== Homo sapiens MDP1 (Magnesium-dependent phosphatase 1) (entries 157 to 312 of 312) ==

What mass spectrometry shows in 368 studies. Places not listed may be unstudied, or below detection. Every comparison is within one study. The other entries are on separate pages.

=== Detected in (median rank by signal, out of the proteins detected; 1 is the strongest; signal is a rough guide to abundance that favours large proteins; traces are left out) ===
- cerebral cortex  #3500 of 5600 (1 study)
- HMC3 cells  #4200 of 8100 (2 studies, 3600 to 4900)
- induced pluripotent stem cells  #4200 of 7900 (6 studies, 1800 to 5300)
- pericytes (Homo sapiens with Severe acute respiratory syndrome coronavirus 2)  #3800 of 6500 (1 study)
- SK-MEL-28 cells  #4900 of 11000 (1 study)
- MRC-5 cells (Homo sapiens with Simian adenovirus Y25 with Severe acute respiratory syndrome coronavirus 2)  #3700 of 5900 (1 study)
- HMy2.C1R cells  #4200 of 7700 (1 study)
- brain organoids (Homo sapiens with Oropouche virus)  #3400 of 5200 (1 study)
- LM2 cells  #4000 of 7100 (1 study)
- Calu-3 cells (Homo sapiens with Severe acute respiratory syndrome coronavirus 2)  #4100 of 7400 (1 study)
- pericytes (Homo sapiens with Human immunodeficiency virus 1 with Severe acute respiratory syndrome coronavirus 2)  #3900 of 6500 (1 study)
- iPSC-derived cardiomyocytes  #3800 of 6100 (2 studies, 3600 to 3900)
- A549 cells (Homo sapiens with Human adenovirus C serotype 5)  #3600 of 5600 (1 study)
- iPSC-derived macrophages  #4600 of 9100 (1 study)
- BT-549 cells  #4100 of 7000 (3 studies, 2300 to 5200)
- melanoma  #4200 of 7300 (3 studies, 2800 to 5000)
- blood outgrowth endothelial cells  #4500 of 8300 (1 study)
- vertebra bone marrow  #3600 of 5400 (1 study)
- iPSC-derived neuronal cells  #4300 of 7600 (1 study)
- NALM-6 cells  #4400 of 8100 (1 study)
- HEK293 Flp-In cells  #4500 of 8400 (1 study)
- kidney tubulointerstitium  #4100 of 6800 (1 study)
- mesenchymal stem cells  #4300 of 7500 (1 study)
- MCF10A cells  #4300 of 7400 (3 studies, 3500 to 5000)
- EBC-1 cells  #4200 of 7100 (1 study)
- fibroblasts  #4300 of 7300 (1 study)
- iPSC-derived astrocytes (Homo sapiens with JC polyomavirus)  #4400 of 7600 (1 study)
- LP-1 cells  #4500 of 8100 (1 study)
- MelJuSo cells  #4100 of 6700 (1 study)
- kidney cortex  #4000 of 6200 (1 study)
- SW620 cells  #4500 of 7900 (1 study)
- CD8+ CAR-T cells  #4000 of 6400 (1 study)
- LNCaP cells  #4100 of 6600 (3 studies, 3300 to 4500)
- choroid plexus organoids  #4000 of 6300 (1 study)
- LNCaP AI cells  #4200 of 6700 (1 study)
- NCI-H1975 cells  #4600 of 7900 (1 study)
- fibroblasts (Homo sapiens with Murine respirovirus)  #4400 of 7300 (1 study)
- cardiac endothelial cells  #4700 of 8400 (1 study)
- Flp-In 293 cells  #4500 of 7700 (1 study)
- MEG-01 cells  #4400 of 7400 (1 study)
- vertebra  #3900 of 5700 (1 study)
- glioma stem cells  #4700 of 8500 (2 studies, 4200 to 5300)
- BLM cells  #4500 of 7700 (1 study)
- K562 cells  #4300 of 7000 (8 studies, middle half 4000 to 4600)
- WM239A cells  #4400 of 7100 (1 study)
- embryonic stem cells  #4400 of 7200 (3 studies, 790 to 4500)
- induced neurons  #4500 of 7600 (3 studies, 3600 to 5400)
- A549-ACE2 cells (Homo sapiens with Severe acute respiratory syndrome coronavirus 2)  #3900 of 5700 (1 study)
- Ewing sarcoma xenograft tumors (Homo sapiens with Mus musculus)  #3900 of 5600 (1 study)
- colon cancer cells  #4100 of 6100 (1 study)
- transplanted colon organoids  #4300 of 6700 (1 study)
- Panc-1 cells  #4700 of 7800 (3 studies, 3600 to 5000)
- skin organoid epidermis  #4400 of 7100 (1 study)
- TEX cells  #4400 of 6800 (1 study)
- HT-1080 cells  #4500 of 6900 (2 studies, 3500 to 5500)
- COR-L24 cells  #5000 of 8500 (1 study)
- SH-SY5Y cells  #5200 of 9400 (4 studies, 3300 to 5800)
- endothelial colony forming cells  #5000 of 8300 (1 study)
- T-REx-293 cells  #5200 of 8900 (1 study)
- iPSC-derived neural cells  #5000 of 8300 (1 study)
- renal proximal tubular epithelial cells  #4400 of 6400 (1 study)
- pericytes  #4500 of 6500 (1 study)
- Huh7 cells (Homo sapiens with MERS coronavirus)  #4600 of 6900 (1 study)
- OV81.2 cells  #4700 of 7200 (1 study)
- LS180 cells  #5900 of 11000 (1 study)
- HFFF-TERT fibroblasts (Homo sapiens with Human betaherpesvirus 5)  #5000 of 7800 (1 study)
- SW1990 cells  #4800 of 7000 (1 study)
- HAP1 cells  #5200 of 8100 (4 studies, 4000 to 6100)
- 1BR3-hTERT cells  #5000 of 7400 (1 study)
- SW480 cells  #5500 of 8500 (3 studies, 4400 to 5800)
- Flp-In T-REx 293 cells  #5500 of 8300 (1 study)
- MEL202 R625G-DEG cells  #5300 of 7900 (1 study)
- SNU-C5 cells (Homo sapiens with Escherichia coli)  #5800 of 9100 (1 study)
- SNU-C5 cells  #5400 of 8000 (1 study)
- head and neck squamous cell carcinoma tumor  #6100 of 9200 (1 study)

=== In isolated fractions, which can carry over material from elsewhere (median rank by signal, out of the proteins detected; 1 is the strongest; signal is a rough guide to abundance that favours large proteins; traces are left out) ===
- naive pluripotent stem cells, chromatin  #1500 of 5600 (1 study)

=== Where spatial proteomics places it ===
- cytosol  U2OS cells

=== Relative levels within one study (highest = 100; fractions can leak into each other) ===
- haematopoietic and lymphoid cancer cell lines 100, prostate cancer cell lines 50, lung cancer cell lines 50, stomach cancer cell lines 50, down to endometrium cancer cell lines 32
- SH-4 cells 100, A375 cells 93, SK-MEL-3 cells 67, RPMI-7951 cells 65, down to G-361 cells 32
- TT cells 100, COR-L24 cells 48, SU.86.86 cells 2
- Jurkat cells 100, SK-N-AS cells 56, CAL-33 cells 30, HEK293T cells 30
- Huh7 cells 100, HLF cells 78, SNU-387 cells 69, HLE cells 66, down to HuH-1 cells 6
- NCI-H2030 cells 100, MCF7 cells 90, Jurkat cells 81, SK-MEL-147 cells 77, down to A431 cells 17
- Huh7 cells 100, HLF cells 77, SNU-387 cells 68, HLE cells 65, down to HuH-1 cells 6
- fractions of neural stem cells: cytosol 100, whole 90, nucleus 34

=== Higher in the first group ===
- human 22Rv1 prostate cancer cells vs human RWPE-1 benign prostate epithelial cells | 22Rv1 prostate cancer cells vs benign RWPE-1 cells, both in MEM | 2.8-fold (n=3)
- human Calu-3 cells | SARS-CoV-2 infection (24 h) vs mock | 1.6-fold (n=3)
- cultured human cells (FamC set) | Torin vs DMSO | 1.5-fold (n=4)
- human neocortex-derived neuroepithelial stem cell cultures | 30 days of differentiation vs undifferentiated stem cells | 1.7-fold (n=3)
- human neocortex-derived neuroepithelial stem cell cultures | 90 days of differentiation vs undifferentiated stem cells | 1.7-fold (n=3)
- human neocortex-derived neuroepithelial stem cell cultures | 120 days of differentiation vs undifferentiated stem cells | 1.6-fold (n=2)
- human HEK293T cells | DMAC1 knockout vs wild type | 1.5-fold (n=3)
- human HEK293T cells | NDUFA8 knockout vs wild type | 2.1-fold (n=3)
- human HEK293T cells | NDUFAF4 knockout vs wild type | 1.6-fold (n=3)
- human HEK293T cells | NDUFB3 knockout vs wild type | 1.6-fold (n=3)
- human HEK293T cells | ATP5PD knockout vs wild type | 1.5-fold (n=3)
- human H9 embryonic stem cell-derived induced neurons at day 12 of differentiation | FAM134C-GFP rescue vs double knockout without rescue | 1.3-fold (n=3)
- human iPSC-derived cells carrying doxycycline-inducible NGN2, cultured feeder-free | day 7 of neuronal induction vs undifferentiated iPSCs | 2.1-fold (n=3)
- human iPSC-derived cells carrying doxycycline-inducible NGN2, cultured feeder-free | day 14 of neuronal induction vs undifferentiated iPSCs | 1.6-fold (n=3)
- human induced pluripotent stem cells 201B7 vs human dermal fibroblasts HDF1388 in culture | iPSC 201B7 vs parental dermal fibroblasts | 1.5-fold (n=3)
- immortalized human KM155C25 skeletal muscle satellite cells | differentiation day 3 (72 h) vs proliferating myoblasts (day -1) | 1.4-fold (n=3)
- immortalized human KM155C25 skeletal muscle satellite cells | differentiation day 4 (96 h) vs proliferating myoblasts (day -1) | 1.6-fold (n=3)
- human LNCaP prostate cancer cells vs human RWPE-1 benign prostate epithelial cells | LNCaP prostate cancer cells vs benign RWPE-1 cells, both in MEM | 2.1-fold (n=3)
- human LUHMES cells differentiated towards neurons in culture | day 15 of differentiation vs day 0, wild type | 1.7-fold (n=3)
- human OCI-Ly8 diffuse large B cell lymphoma cells | DOT1L inhibitor plus EZH2 inhibitor vs DMSO | 1.5-fold (n=4)
- human PC3 prostate cancer cells vs human RWPE-1 benign prostate epithelial cells | PC3 prostate cancer cells vs benign RWPE-1 cells, both in MEM | 2-fold (n=3)
- human ReNcell neural stem cells differentiated into neurons | day 8 vs day 0 of neuronal induction, 2D culture | 1.3-fold (n=2)
- human ReNcell neural stem cells differentiated into neurons | day 18 vs day 0 of neuronal induction, 2D culture | 1.5-fold (n=2)
- in vitro differentiated human SGBS adipocytes | 10 µM TBBPS vs DMSO (8 days) | 1.9-fold (n=4)
- in vitro differentiated human SGBS adipocytes | 10 µM TCBPS vs DMSO (8 days) | 2-fold (n=4)
- post-mortem middle temporal lobe grey matter from human donors | early-onset Alzheimer's disease vs age-matched cognitively unimpaired younger controls | 2.1-fold (n=11)
- post-mortem middle temporal lobe grey matter from human donors | late-onset Alzheimer's disease vs age-matched cognitively unimpaired older controls | 1.7-fold (n=31)

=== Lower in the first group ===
- primary B cells isolated from human peripheral blood and cultured | EBV infection (4 days) vs uninfected | 1.4-fold (n=3)
- primary B cells isolated from human peripheral blood and cultured | EBV infection (7 days) vs uninfected | 1.4-fold (n=3)
- primary B cells isolated from human peripheral blood and cultured | EBV infection (14 days) vs uninfected | 1.4-fold (n=3)
- human Calu-3 lung adenocarcinoma cells | ancestral SARS-CoV-2 (7 days) vs not infected | 1.3-fold (n=3)
- human Calu-3 lung adenocarcinoma cells | alpha variant SARS-CoV-2 (7 days) vs not infected | 1.3-fold (n=3)
- adipocytes differentiated in culture from stromal vascular fraction cells of human subcutaneous adipose tissue | rosiglitazone vs solvent control | 2.2-fold (n=7)
- microdissected parenchymal regions of pancreas from pancreatic ductal adenocarcinoma patients | neoplastic parenchyma vs histologically healthy acinar parenchyma | 1.8-fold (n=9)
- patient-derived GNS166 glioma stem cells cultured as adherent neural stem cell cultures | 5 µM FRB44 vs untreated | 1.9-fold (n=4)
- patient-derived GNS166 glioma stem cells cultured as adherent neural stem cell cultures | 5 µM FRB56 vs untreated | 1.6-fold (n=4)
- human HCT116 cells | indisulam (24 h) vs DMSO | 2-fold (n=6)
- human HEK293T cells | chronic heat stress 39 °C for 1 day vs 37 °C, wild type | 1.8-fold (n=3)
- human HFFF-TERT fibroblasts | MG132 (from 2 h after infection) vs no MG132, in vaccinia virus infection at 12 h | 1.4-fold (n=3)
- human HMC3 microglial cells | Torin2 (24 h) vs DMSO | 1.6-fold (n=3)
- H9 human embryonic stem cells differentiating into induced neurons by NGN2 induction | day 1 vs day 0 of neuronal differentiation | 1.8-fold (n=2)
- H9 human embryonic stem cells differentiating into induced neurons by NGN2 induction | day 2 vs day 0 of neuronal differentiation | 1.8-fold (n=2)
- H9 human embryonic stem cells differentiating into induced neurons by NGN2 induction | day 4 vs day 0 of neuronal differentiation | 1.3-fold (n=2)
- H9 human embryonic stem cells differentiating into induced neurons by NGN2 induction | day 8 vs day 0 of neuronal differentiation | 1.3-fold (n=2); this study has 2 more such comparisons
- small extracellular vesicles from the supernatant of human iPSC-derived astrocytes | JC polyomavirus infection (day 28) vs mock infection | 1.7-fold (n=4)
- human iPSC-derived (KOLF2.1J) neurons differentiated for 21 days | HSV-1 (MOI 1, 5 days) vs mock infection | 2.1-fold (n=3)
- human Jurkat T cells | activation for 18 h vs unstimulated | 1.6-fold (n=3)
- cytosolic fraction of human MB135 myoblasts with inducible PABPN1 Ala16 | doxycycline-induced expanded PABPN1 (Ala16) vs vehicle | 1.6-fold (n=3)
- human MDA-MB-231 breast cancer cells | palbociclib (7 days) vs DMSO, in serum-containing medium | 2.3-fold (n=2)
- human MDA-MB-231 breast cancer cells | palbociclib (7 days) vs DMSO, serum-free medium for the last 24 h | 2.1-fold (n=3)
- primary human myotubes differentiated in culture from skeletal muscle myoblasts in serum-free medium | IGF1 supplementation vs none, day 5 of differentiation | 1.7-fold (n=4)
- laser-microdissected cells from formalin-fixed prostate tissue of a patient with signet ring cell carcinoma | signet ring carcinoma cells vs non-cancerous epithelial cells | 2.5-fold (n=3)
- human ReNcell neural stem cells differentiated into neurons | day 8 vs day 0 of neuronal induction, 3D culture | 1.4-fold (n=2)
- human ReNcell neural stem cells differentiated into neurons | day 18 vs day 0 of neuronal induction, 3D culture | 1.8-fold (n=2)
- human RPE1 cells arrested in G1 with palbociclib | palbociclib alone (enlarged) vs palbociclib plus Torin1 for 6 days | 1.6-fold (n=3)
- human RPE1 cells arrested in G1 with palbociclib | enlarged cells vs contact-inhibited cells, both in palbociclib for 6 days | 1.8-fold (n=3)
- human SH-SY5Y neuroblastoma cells | differentiation for 10 days vs undifferentiated, wild type | 1.5-fold (n=3)
- human UM-Chor1 chordoma cells expressing Cas9 | TBXT-inhibiting DARPin D4 vs control DARPin E3_5, both with non-targeting sgRNA | 2.1-fold (n=3)
- human UM-Chor1 chordoma cells expressing Cas9 | TBXT-inhibiting DARPin D4 vs control DARPin E3_5, both with IGFBP3 knockout | 2.5-fold (n=3)

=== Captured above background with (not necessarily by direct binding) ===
- streptavidin pull-downs of biotinylated proteins from human HEK293T cells | APEX2-HspB2 with equimolar HspB3 vs APEX2-NLS control | 2.6-fold (n=2)
- primary high-grade serous ovarian cancer cells derived from patient ascites and cultured ex vivo | 3D spheres enriched for cancer stem cells vs adherent 2D culture | 3.2-fold (n=10)

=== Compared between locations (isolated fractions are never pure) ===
- Homo sapiens | HepG2 cells vs PH5CH hepatocytes | 2.1-fold higher (n=3)
- Homo sapiens | HLE cells vs PH5CH hepatocytes | 2-fold higher (n=3)
- human neural stem cells | nucleus vs whole cell input | 2.5-fold lower (n=4)
- human neural stem cells | nucleus vs cytosol | 2.9-fold lower (n=4)
- Homo sapiens | hSYN1::dTomato+ neurons vs SOX2::EGFP+ progenitors at day 40 | 1.3-fold higher (n=3)
- Homo sapiens | islets vs exocrine tissue, non-pregnant | 1.6-fold higher (n=6)
- Homo sapiens | PC3 vs 22RV1 cells, both vehicle controls in full medium | 4.1-fold lower (n=2)

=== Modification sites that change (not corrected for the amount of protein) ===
- S168 phosphorylation (Q86V88): human BL-2 Burkitt lymphoma cells | 30 min anti-IgM stimulation vs unstimulated, both with DMSO solvent | 2-fold higher (n=2)
- S168 phosphorylation (Q86V88): human skin-derived mast cells cultured from skin | SCF (8 min) vs untreated | quantified only in SCF 8 min (n=3)
- S168 phosphorylation (Q86V88): human pluripotent stem cells differentiating into cerebral organoids | 8 days vs 0 min of differentiation | 1.5-fold higher (n=4)